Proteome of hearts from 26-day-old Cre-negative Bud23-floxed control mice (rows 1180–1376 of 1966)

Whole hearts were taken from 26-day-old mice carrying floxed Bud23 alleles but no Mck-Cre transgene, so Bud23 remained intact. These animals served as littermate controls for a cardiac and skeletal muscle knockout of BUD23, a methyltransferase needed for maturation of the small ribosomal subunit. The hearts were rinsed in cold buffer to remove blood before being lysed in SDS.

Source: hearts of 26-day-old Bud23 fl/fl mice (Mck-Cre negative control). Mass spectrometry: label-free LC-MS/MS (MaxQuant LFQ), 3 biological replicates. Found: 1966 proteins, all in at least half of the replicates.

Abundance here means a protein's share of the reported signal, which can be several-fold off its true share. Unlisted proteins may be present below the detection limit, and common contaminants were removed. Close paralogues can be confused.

Cpne3 (Copine-3) [19 ppm]
Wars1 (Tryptophan--tRNA ligase, cytoplasmic) [19 ppm]
Lcp1 (Plastin-2) [19 ppm]
Cnn1 (Calponin-1) [19 ppm]
Acacb (Acetyl-CoA carboxylase 2) [19 ppm]
Timm9 (Mitochondrial import inner membrane translocase subunit Tim9) [19 ppm]
Serpina6 (Corticosteroid-binding globulin) [19 ppm]
Tollip (Toll-interacting protein) [19 ppm]
Sqor (Sulfide:quinone oxidoreductase, mitochondrial) [19 ppm]
Cops2 (COP9 signalosome complex subunit 2) [19 ppm]
Mcat (Malonyl-CoA-acyl carrier protein transacylase, mitochondrial) [19 ppm]
Aldh1l2 (Mitochondrial 10-formyltetrahydrofolate dehydrogenase) [19 ppm]
Srsf2 (Serine/arginine-rich splicing factor 2) [19 ppm]
Copg1 (Coatomer subunit gamma-1) [19 ppm]
Aldh1a1/Aldh1a7 (Aldehyde dehydrogenase 1A1) [18 ppm]
Ssb (Lupus La protein homolog) [18 ppm]
Osbp (Oxysterol-binding protein 1) [18 ppm]
Cnbp (CCHC-type zinc finger nucleic acid binding protein) [18 ppm]
Tmem256 (Transmembrane protein 256) [18 ppm, seen in 2 of 3]
Prkaa2 (5'-AMP-activated protein kinase catalytic subunit alpha-2) [18 ppm]
Pf4 (Platelet factor 4) [18 ppm]
Sh3bgr (SH3 domain-binding glutamic acid-rich protein) [18 ppm]
Gsr (Glutathione reductase, mitochondrial) [18 ppm]
Ppp2r2a (Serine/threonine-protein phosphatase 2A 55 kDa regulatory subunit B alpha isoform) [18 ppm]
Flot2 (Flotillin-2) [18 ppm]
Snx2 (Sorting nexin-2) [18 ppm]
Tjp1 (Tight junction protein 1) [18 ppm]
Strap (Serine-threonine kinase receptor-associated protein) [18 ppm]
Arpc1a (Actin-related protein 2/3 complex subunit 1A) [18 ppm]
Purb (Transcriptional regulator protein Pur-beta) [18 ppm]
Hmox2 (Heme oxygenase 2) [18 ppm]
Tm9sf2 (Transmembrane 9 superfamily member 2) [18 ppm]
Ube2d2/Ube2d3/Ube2d2b (Ubiquitin-conjugating enzyme E2 D2) [18 ppm]
Nol3 (Nucleolar protein 3) [18 ppm]
Cox20 (Cytochrome c oxidase assembly protein COX20, mitochondrial) [18 ppm]
Higd1a (HIG1 domain family member 1A, mitochondrial) [18 ppm]
Dap3 (Small ribosomal subunit protein mS29) [18 ppm]
Emilin1 (EMILIN-1) [18 ppm]
Fbl (rRNA 2'-O-methyltransferase fibrillarin) [18 ppm]
Tmem11 (Transmembrane protein 11, mitochondrial) [18 ppm]
Gnas (Guanine nucleotide-binding protein G(s) subunit alpha isoforms short) [18 ppm]
Eif4a2 (Eukaryotic initiation factor 4A-II) [18 ppm]
Ddx17 (Probable ATP-dependent RNA helicase DDX17) [18 ppm]
Erh (Enhancer of rudimentary homolog) [18 ppm]
Akr1b8 (Aldose reductase-related protein 2) [17 ppm]
Myl1 (Myosin light chain 1/3, skeletal muscle isoform) [17 ppm]
Usp9x (Ubiquitin carboxyl-terminal hydrolase 9X) [17 ppm]
Cd93 (Complement component C1q receptor) [17 ppm]
Pacsin3 (Protein kinase C and casein kinase II substrate protein 3) [17 ppm]
Smpx (Small muscular protein) [17 ppm]
Arcn1 (Coatomer subunit delta) [17 ppm]
Rpl34 (Large ribosomal subunit protein eL34) [17 ppm]
Bcs1l (Mitochondrial chaperone BCS1) [17 ppm]
Rhot2 (Mitochondrial Rho GTPase 2) [17 ppm]
Uggt1 (UDP-glucose:glycoprotein glucosyltransferase 1) [17 ppm]
Fxn (Frataxin, mitochondrial) [17 ppm]
Tpd52l2 (Tumor protein D54) [17 ppm]
Cavin3 (Caveolae-associated protein 3) [17 ppm]
Mlip (Muscular LMNA-interacting protein) [17 ppm]
Dguok (Deoxyguanosine kinase, mitochondrial) [17 ppm]
Mix23 (Protein MIX23) [17 ppm]
Pafah1b2 (Platelet-activating factor acetylhydrolase IB subunit alpha2) [17 ppm]
Psmd14 (26S proteasome non-ATPase regulatory subunit 14) [17 ppm]
Napa (Alpha-soluble NSF attachment protein) [17 ppm]
Fbp2 (Fructose-1,6-bisphosphatase isozyme 2) [17 ppm]
Tom1 (Target of Myb1 membrane trafficking protein) [17 ppm]
Sparc (SPARC) [17 ppm]
Hyou1 (Hypoxia up-regulated protein 1) [17 ppm]
Ilf2 (Interleukin enhancer-binding factor 2) [17 ppm]
Anpep (Aminopeptidase N) [17 ppm]
Mapre2 (Microtubule-associated protein RP/EB family member 2) [17 ppm]
Urod (Uroporphyrinogen decarboxylase) [17 ppm]
Atp6v1b2 (V-type proton ATPase subunit B, brain isoform) [17 ppm]
Clic5 (Chloride intracellular channel protein 5) [17 ppm]
Ide (Insulin-degrading enzyme) [17 ppm]
Cfh (Complement factor H) [16 ppm]
Mrpl14 (Large ribosomal subunit protein uL14m) [16 ppm]
Romo1 (Reactive oxygen species modulator 1) [16 ppm]
Eml1 (Echinoderm microtubule-associated protein-like 1) [16 ppm]
Mrpl39 (Large ribosomal subunit protein mL39) [16 ppm]
Acp1 (Low molecular weight phosphotyrosine protein phosphatase) [16 ppm]
Msi2 (RNA-binding protein Musashi homolog 2) [16 ppm]
Isca2 (Iron-sulfur cluster assembly 2 homolog, mitochondrial) [16 ppm]
Slc27a1 (Long-chain fatty acid transport protein 1) [16 ppm]
Higd2a (HIG1 domain family member 2A) [16 ppm]
Caprin1 (Caprin-1) [16 ppm]
Clu (Clusterin) [16 ppm]
Cacybp (Calcyclin-binding protein) [16 ppm]
Ube2m (NEDD8-conjugating enzyme Ubc12) [16 ppm]
Phpt1 (14 kDa phosphohistidine phosphatase) [16 ppm]
Arf4 (ADP-ribosylation factor 4) [16 ppm]
Echdc3 (Enoyl-CoA hydratase domain-containing protein 3, mitochondrial) [16 ppm]
Atox1 (Copper transport protein ATOX1) [16 ppm]
Arl8b (ADP-ribosylation factor-like protein 8B) [16 ppm]
Coro1c (Coronin-1C) [16 ppm]
Dnaja4 (DnaJ homolog subfamily A member 4) [16 ppm]
Stom (Stomatin) [16 ppm]
Isoc2a (Isochorismatase domain-containing protein 2A) [16 ppm, seen in 2 of 3]
Timm13 (Mitochondrial import inner membrane translocase subunit Tim13) [16 ppm]
As3mt (Arsenite methyltransferase) [16 ppm]
Ppp1r3a (Protein phosphatase 1 regulatory subunit 3A) [16 ppm]
Set (Protein SET) [16 ppm]
Lmcd1 (LIM and cysteine-rich domains protein 1) [16 ppm]
Flot1 (Flotillin-1) [16 ppm]
Fam136a (Protein FAM136A) [16 ppm]
Crk (Adapter molecule crk) [15 ppm]
Ctbp1 (C-terminal-binding protein 1) [15 ppm]
Mapre1 (Microtubule-associated protein RP/EB family member 1) [15 ppm]
Snx3 (Sorting nexin-3) [15 ppm]
Arpc1b (Actin-related protein 2/3 complex subunit 1B) [15 ppm]
Lars1 (Leucine--tRNA ligase, cytoplasmic) [15 ppm]
Rpl36a (Large ribosomal subunit protein eL42) [15 ppm]
Dcakd (Dephospho-CoA kinase domain-containing protein) [15 ppm]
Serhl (Serine hydrolase-like protein) [15 ppm]
Ghitm (Growth hormone-inducible transmembrane protein) [15 ppm]
Skp1 (S-phase kinase-associated protein 1) [15 ppm]
Gimap4 (GTPase IMAP family member 4) [15 ppm]
Itih4 (Inter alpha-trypsin inhibitor, heavy chain 4) [15 ppm]
Q8VE95 (UPF0598 protein C8orf82 homolog) [15 ppm]
Yars1 (Tyrosine--tRNA ligase, cytoplasmic) [15 ppm]
Rps15 (Small ribosomal subunit protein uS19) [15 ppm]
Mlec (Malectin) [15 ppm]
Mrpl16 (Large ribosomal subunit protein uL16m) [15 ppm]
Mrps30 (Large ribosomal subunit protein mL65) [15 ppm]
Grb2 (Growth factor receptor-bound protein 2) [15 ppm]
Dpp3 (Dipeptidyl peptidase 3) [15 ppm]
Mapk3 (Mitogen-activated protein kinase 3) [15 ppm]
Mrps7 (Small ribosomal subunit protein uS7m) [15 ppm]
Ap2b1 (AP-2 complex subunit beta) [15 ppm]
Abracl (Costars family protein ABRACL) [15 ppm]
Mrpl10 (Large ribosomal subunit protein uL10m) [15 ppm]
Col1a2 (Collagen alpha-2(I) chain) [15 ppm]
Mylk (Myosin light chain kinase, smooth muscle) [15 ppm]
Arpc5l (Actin-related protein 2/3 complex subunit 5-like protein) [15 ppm]
Lman2 (Vesicular integral-membrane protein VIP36) [15 ppm]
Aars1 (Alanine--tRNA ligase, cytoplasmic) [15 ppm]
Nucb1 (Nucleobindin-1) [15 ppm]
Tecrl (Trans-2,3-enoyl-CoA reductase-like) [15 ppm]
Kyat3 (Kynurenine--oxoglutarate transaminase 3) [15 ppm]
Mars1 (Methionine--tRNA ligase, cytoplasmic) [15 ppm]
Txndc5 (Thioredoxin domain-containing protein 5) [15 ppm]
Ssbp1 (Single-stranded DNA-binding protein, mitochondrial) [15 ppm]
Lman1 (Protein ERGIC-53) [14 ppm]
Vamp3 (Vesicle-associated membrane protein 3) [14 ppm]
Gcsh (Glycine cleavage system H protein, mitochondrial) [14 ppm]
Mrpl4 (Large ribosomal subunit protein uL4m) [14 ppm]
Metap2 (Methionine aminopeptidase 2) [14 ppm]
Ibtk (Inhibitor of Bruton tyrosine kinase) [14 ppm]
Trim28 (Transcription intermediary factor 1-beta) [14 ppm]
Snrpe (Small nuclear ribonucleoprotein E) [14 ppm]
Psmd5 (26S proteasome non-ATPase regulatory subunit 5) [14 ppm]
Tars1 (Threonine--tRNA ligase 1, cytoplasmic) [14 ppm]
Apmap (Adipocyte plasma membrane-associated protein) [14 ppm]
Lamp2 (Lysosome-associated membrane glycoprotein 2) [14 ppm]
Tnpo1 (Transportin-1) [14 ppm]
Hmgb2 (High mobility group protein B2) [14 ppm]
Snrpd2 (Small nuclear ribonucleoprotein Sm D2) [14 ppm]
Cul5 (Cullin-5) [14 ppm]
Mrpl47 (Large ribosomal subunit protein uL29m) [14 ppm]
Ykt6 (Synaptobrevin homolog YKT6) [14 ppm]
Mybbp1a (Myb-binding protein 1A) [14 ppm]
Ap3b1 (AP-3 complex subunit beta-1) [14 ppm]
Ddah2 (Putative hydrolase DDAH2) [14 ppm]
Dpt (Dermatopontin) [14 ppm]
Mrpl1 (Large ribosomal subunit protein uL1m) [14 ppm]
Txndc17 (Thioredoxin domain-containing protein 17) [14 ppm]
Eif3h (Eukaryotic translation initiation factor 3 subunit H) [14 ppm]
Timm8a1/Timm8a2 (Mitochondrial import inner membrane translocase subunit Tim8 A) [14 ppm]
Parvb (Beta-parvin) [14 ppm]
Mrpl19 (Large ribosomal subunit protein bL19m) [14 ppm]
Ecsit (Evolutionarily conserved signaling intermediate in Toll pathway, mitochondrial) [14 ppm]
Snrpb/Snrpn (Small nuclear ribonucleoprotein-associated protein B) [14 ppm]
Coro6 (Coronin-6) [14 ppm]
Hspa4l (Heat shock 70 kDa protein 4L) [14 ppm]
Serpina1d (Alpha-1-antitrypsin 1-4) [14 ppm]
Arpc5 (Actin-related protein 2/3 complex subunit 5) [14 ppm]
Mrps34 (Small ribosomal subunit protein mS34) [14 ppm]
Mrpl40 (Large ribosomal subunit protein mL40) [14 ppm]
Lasp1 (LIM and SH3 domain protein 1) [13 ppm]
Ppid (Peptidyl-prolyl cis-trans isomerase D) [13 ppm]
Gfm2 (Ribosome-releasing factor 2, mitochondrial) [13 ppm]
Cope (Coatomer subunit epsilon) [13 ppm]
Tmlhe (Trimethyllysine dioxygenase, mitochondrial) [13 ppm]
Rhot1 (Mitochondrial Rho GTPase 1) [13 ppm]
Emc1 (ER membrane protein complex subunit 1) [13 ppm]
Ak4 (Adenylate kinase 4, mitochondrial) [13 ppm]
Col6a6 (Collagen alpha-6(VI) chain) [13 ppm]
Myzap (Myocardial zonula adherens protein) [13 ppm]
Pdcd5 (Programmed cell death protein 5) [13 ppm]
Mrpl44 (Large ribosomal subunit protein mL44) [13 ppm]
Actr1b (Beta-centractin) [13 ppm]
Lyrm4 (LYR motif-containing protein 4) [13 ppm]
Erp29 (Endoplasmic reticulum resident protein 29) [13 ppm]
Asrgl1 (Isoaspartyl peptidase/L-asparaginase) [13 ppm]
Hnrnph2 (Heterogeneous nuclear ribonucleoprotein H2) [13 ppm]
Nmnat3 (Nicotinamide/nicotinic acid mononucleotide adenylyltransferase 3) [13 ppm]
Gpt (Alanine aminotransferase 1) [13 ppm]